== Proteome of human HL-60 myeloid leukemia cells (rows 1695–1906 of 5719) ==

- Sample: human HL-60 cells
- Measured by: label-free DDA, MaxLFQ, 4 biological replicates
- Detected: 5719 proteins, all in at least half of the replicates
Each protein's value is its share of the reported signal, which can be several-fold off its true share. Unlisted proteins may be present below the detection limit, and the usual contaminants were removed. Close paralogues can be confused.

symbol	protein	share (ppm)
ETF1	Eukaryotic peptide chain release factor subunit 1	87
ECHDC1	Ethylmalonyl-CoA decarboxylase	87
PLAA	Phospholipase A-2-activating protein	87
CIP29	CIP29 protein	87
AP3B1	AP-3 complex subunit beta-1	87
TOMM7	Mitochondrial import receptor subunit TOM7 homolog	87
APPL1	DCC-interacting protein 13-alpha	87
SRSF11	Serine/arginine-rich splicing factor 11	87
DDX56	Probable ATP-dependent RNA helicase DDX56	87
MIA2	Melanoma inhibitory activity protein 2	86
CCDC22	Coiled-coil domain-containing protein 22	86
NUP35	Nucleoporin NUP35	86
YBX3	Y-box-binding protein 3	86
HNRNPLL	Heterogeneous nuclear ribonucleoprotein L-like	86
PRIM1	DNA primase small subunit	86
DUS3L	tRNA-dihydrouridine(47) synthase [NAD(P)(+)]-like	86
PLXNA1	Plexin-A1	86
CTNNBL1	Beta-catenin-like protein 1	86
MAGT1	Dolichyl-diphosphooligosaccharide--protein glycosyltransferase subunit MAGT1	86
GTF3C1	General transcription factor 3C polypeptide 1	86
ABRACL	Costars family protein ABRACL	86
PTPN7	Tyrosine-protein phosphatase non-receptor type 7	85
DYNC1I2	Cytoplasmic dynein 1 intermediate chain 2	85
LYPLA2	Acyl-protein thioesterase 2	85
SNRPF	Small nuclear ribonucleoprotein F	85
NPLOC4	Nuclear protein localization protein 4 homolog	85
MEMO1	Protein MEMO1	85
ARHGAP17	Rho GTPase-activating protein 17	85
TGOLN2	Trans-Golgi network integral membrane protein 2	85
BRD4	Bromodomain-containing protein 4	85
HBS1L	HBS1-like protein	85
RNF40	E3 ubiquitin-protein ligase BRE1B	85
MRPL42	Large ribosomal subunit protein mL42	85
MRPS34	Small ribosomal subunit protein mS34	85
MCMBP	Mini-chromosome maintenance complex-binding protein	85
AKR7A2	Aflatoxin B1 aldehyde reductase member 2	84
SDAD1	Protein SDA1 homolog	84
ELAC2	Zinc phosphodiesterase ELAC protein 2	84
INTS1	Integrator complex subunit 1	84
ABCF3	ATP-binding cassette sub-family F member 3	84
TNPO2	Transportin-2	84
CDK2	Cyclin-dependent kinase 2	84
EDC3	Enhancer of mRNA-decapping protein 3	84
PWP1	Periodic tryptophan protein 1 homolog	84
DNAJC10	DnaJ homolog subfamily C member 10	84
NTPCR	Cancer-related nucleoside-triphosphatase	84
AARSD1	Alanyl-tRNA editing protein Aarsd1	84
POLR2E	DNA-directed RNA polymerases I, II, and III subunit RPABC1	84
UTP6	U3 small nucleolar RNA-associated protein 6 homolog	84
UQCR10	Cytochrome b-c1 complex subunit 9	84
MDC1	Mediator of DNA damage checkpoint protein 1	84
FXN	Frataxin, mitochondrial	83
REXO2	Oligoribonuclease, mitochondrial	83
CREG1	Protein CREG1	83
NT5C2	Cytosolic purine 5'-nucleotidase	83
MRPL58	Large ribosomal subunit protein mL62	83
PDIA5	Protein disulfide-isomerase A5	83
PLCG2	1-phosphatidylinositol 4,5-bisphosphate phosphodiesterase gamma-2	83
UBQLN1	Ubiquilin-1	83
PSMD5	26S proteasome non-ATPase regulatory subunit 5	83
MRPS25	Small ribosomal subunit protein mS25	83
ETV6	Transcription factor ETV6	83
PTBP3	Polypyrimidine tract-binding protein 3	83
CD151	CD151 antigen	82
TBCE	Tubulin-specific chaperone E	82
AP3D1	AP-3 complex subunit delta-1	82
NELFB	Negative elongation factor B	82
PEX14	Peroxisomal membrane protein PEX14	82
PPP2R2A	Serine/threonine-protein phosphatase 2A 55 kDa regulatory subunit B alpha isoform	82
NFKB1	Nuclear factor NF-kappa-B p105 subunit	82
ACTR1B	Beta-centractin	82
MT-CO3	Cytochrome c oxidase subunit 3	82
EMG1	Ribosomal RNA small subunit methyltransferase NEP1	82
COQ8A	Atypical kinase COQ8A, mitochondrial	82
DPY30	Protein dpy-30 homolog	82
UTP4	U3 small nucleolar RNA-associated protein 4 homolog	82
PEX11B	Peroxisomal membrane protein 11B	82
CLPTM1	Putative lipid scramblase CLPTM1	82
WDR75	WD repeat-containing protein 75	82
MAIP1	m-AAA protease-interacting protein 1, mitochondrial	82
EMD	Emerin	82
SRRM1	Serine/arginine repetitive matrix protein 1	82
NDUFB7	NADH dehydrogenase [ubiquinone] 1 beta subcomplex subunit 7	81
GPX1	Glutathione peroxidase 1	81
TBC1D15	TBC1 domain family member 15	81
MRPL53	Large ribosomal subunit protein mL53	81
H0YIV9	Glutamyl-tRNA(Gln) amidotransferase subunit C, mitochondrial	81
DHX16	Pre-mRNA-splicing factor ATP-dependent RNA helicase DHX16	81
MRPL1	Large ribosomal subunit protein uL1m	81
RNF20	E3 ubiquitin-protein ligase BRE1A	81
COX7A2	Cytochrome c oxidase subunit 7A2, mitochondrial	81
SLTM	SAFB-like transcription modulator	81
SYPL1	Synaptophysin-like protein 1	81
SYNGR2	Synaptogyrin-2	81
PPP6C	Serine/threonine-protein phosphatase 6 catalytic subunit	80
UBE2O	(E3-independent) E2 ubiquitin-conjugating enzyme	80
OGFR	Opioid growth factor receptor	80
IPO9	Importin-9	80
EDF1	Endothelial differentiation-related factor 1	80
H1-5	Histone H1.5	80
MRPL4	Large ribosomal subunit protein uL4m	80
DDRGK1	DDRGK domain-containing protein 1	80
IDI1	Isopentenyl-diphosphate Delta-isomerase 1	80
PRPS2	Ribose-phosphate pyrophosphokinase 2	80
CHD2	Chromodomain-helicase-DNA-binding protein 2	80
RUFY1	RUN and FYVE domain-containing protein 1	80
TMOD3	Tropomodulin-3	80
PPIH	Peptidyl-prolyl cis-trans isomerase H	80
CUL3	Cullin-3	80
EIF2B1	Translation initiation factor eIF2B subunit alpha	79
RAD21	Double-strand-break repair protein rad21 homolog	79
SUMF2	Inactive C-alpha-formylglycine-generating enzyme 2	79
AP1M1	AP-1 complex subunit mu-1	79
NIPBL	Nipped-B-like protein	79
SLC1A4	Neutral amino acid transporter A	79
TRMT1	tRNA (guanine(26)-N(2))-dimethyltransferase	79
MICOS13	MICOS complex subunit MIC13	79
MRPL3	Large ribosomal subunit protein uL3m	79
STAT5A	Signal transducer and activator of transcription 5A	79
FBLL1	RNA 2'-O-methyltransferase FBLL1	79
HNRNPH2	Heterogeneous nuclear ribonucleoprotein H2	78
NDUFAF2	NADH dehydrogenase [ubiquinone] 1 alpha subcomplex assembly factor 2	78
NUP88	Nuclear pore complex protein Nup88	78
CPSF3	Cleavage and polyadenylation specificity factor subunit 3	78
F13A1	Coagulation factor XIII A chain	78
GTF3C4	General transcription factor 3C polypeptide 4	78
VCPIP1	Deubiquitinating protein VCPIP1	78
WDR5	WD repeat-containing protein 5	78
CTDP1	RNA polymerase II subunit A C-terminal domain phosphatase	78
RASAL3	RAS protein activator like-3	78
ATP6V1C1	V-type proton ATPase subunit C 1	78
CARS2	Probable cysteine--tRNA ligase, mitochondrial	78
MACF1	Microtubule actin crosslinking factor 1	78
STX4	Syntaxin-4	77
GIGYF2	GRB10-interacting GYF protein 2	77
TXNDC17	Thioredoxin domain-containing protein 17	77
ALG1	Chitobiosyldiphosphodolichol beta-mannosyltransferase	77
MRPL11	Large ribosomal subunit protein uL11m	77
CWF19L1	CWF19-like protein 1	77
SNX5	Sorting nexin-5	77
NRDC	Nardilysin	77
POLR1E	DNA-directed RNA polymerase I subunit RPA49	77
NEMF	Ribosome quality control complex subunit NEMF	76
MAP2K2	Dual specificity mitogen-activated protein kinase kinase 2	76
QSOX2	Sulfhydryl oxidase 2	76
STAG2	Cohesin subunit SA-2	76
JPT1	Jupiter microtubule associated homolog 1	76
PRPF3	U4/U6 small nuclear ribonucleoprotein Prp3	76
MRPL17	Large ribosomal subunit protein bL17m	76
PPP1R12A	Protein phosphatase 1 regulatory subunit 12A	76
MRPL9	Large ribosomal subunit protein bL9m	76
NELFCD	Negative elongation factor C/D	76
PRKAR2A	cAMP-dependent protein kinase type II-alpha regulatory subunit	76
AP1G1	AP-1 complex subunit gamma-1	76
POLR2C	DNA-directed RNA polymerase II subunit RPB3	76
GGCT	Gamma-glutamylcyclotransferase	76
FAM136A	Protein FAM136A	76
FASTKD2	FAST kinase domain-containing protein 2, mitochondrial	76
BRAT1	Integrator complex assembly factor BRAT1	76
ETFDH	Electron transfer flavoprotein-ubiquinone oxidoreductase, mitochondrial	75
WDFY4	WD repeat- and FYVE domain-containing protein 4	75
WBP11	WW domain-binding protein 11	75
SEH1L	Nucleoporin SEH1	75
DHFR	Dihydrofolate reductase	75
CD63	CD63 antigen	75
WRN	Bifunctional 3'-5' exonuclease/ATP-dependent helicase WRN	75
MRPL30	Large ribosomal subunit protein uL30m	75
ABCB7	Iron-sulfur clusters transporter ABCB7, mitochondrial	75
ISG20L2	Interferon-stimulated 20 kDa exonuclease-like 2	75
MMAB	Corrinoid adenosyltransferase MMAB	75
STXBP3	Syntaxin-binding protein 3	75
NCKAP1L	Nck-associated protein 1-like	75
NDUFB6	NADH dehydrogenase [ubiquinone] 1 beta subcomplex subunit 6	75
EPB41	Protein 4.1	75
DDX51	ATP-dependent RNA helicase DDX51	75
PHKB	Phosphorylase b kinase regulatory subunit beta	74
PSMB4	Proteasome subunit beta type-4	74
URB2	Unhealthy ribosome biogenesis protein 2 homolog	74
DBT	Lipoamide acyltransferase component of branched-chain alpha-keto acid dehydrogenase complex, mitochondrial	74
VPS52	Vacuolar protein sorting-associated protein 52 homolog	74
LAT2	Linker for activation of T-cells family member 2	74
NIT2	Omega-amidase NIT2	74
PHF6	PHD finger protein 6	74
COPE	Coatomer subunit epsilon	74
CBR1	Carbonyl reductase [NADPH] 1	74
THYN1	Thymocyte nuclear protein 1	74
SF3B4	Splicing factor 3B subunit 4	74
CDK5RAP3	CDK5 regulatory subunit-associated protein 3	74
TBC1D4	TBC1 domain family member 4	74
AGPAT5	1-acyl-sn-glycerol-3-phosphate acyltransferase epsilon	74
UBE2D3/UBE2D2	Ubiquitin-conjugating enzyme E2 D3	74
STUB1	E3 ubiquitin-protein ligase CHIP	73
RPRD1A	Regulation of nuclear pre-mRNA domain-containing protein 1A	73
RAB27A	Ras-related protein Rab-27A	73
NDUFS4	NADH dehydrogenase [ubiquinone] iron-sulfur protein 4, mitochondrial	73
RBM15	RNA-binding protein 15	73
AHCYL1	S-adenosylhomocysteine hydrolase-like protein 1	73
PLRG1	Pleiotropic regulator 1	73
SCFD1	Sec1 family domain-containing protein 1	73
POLDIP3	Polymerase delta-interacting protein 3	73
CHCHD2/CHCHD2P9	Coiled-coil-helix-coiled-coil-helix domain-containing protein 2	73
NIBAN1	Protein Niban 1	73
LNPK	Endoplasmic reticulum junction formation protein lunapark	73
ZRANB2	Zinc finger Ran-binding domain-containing protein 2	73
MT2A/MT1G	Metallothionein-2	72
GNL3L	Guanine nucleotide-binding protein-like 3-like protein	72
WRNIP1	ATPase WRNIP1	72
ERCC2	General transcription and DNA repair factor IIH helicase subunit XPD	72
MRPS18B	Small ribosomal subunit protein mS40	72
TMEM205	Transmembrane protein 205	72
TONSL	Tonsoku-like protein	72
MRPS26	Small ribosomal subunit protein mS26	72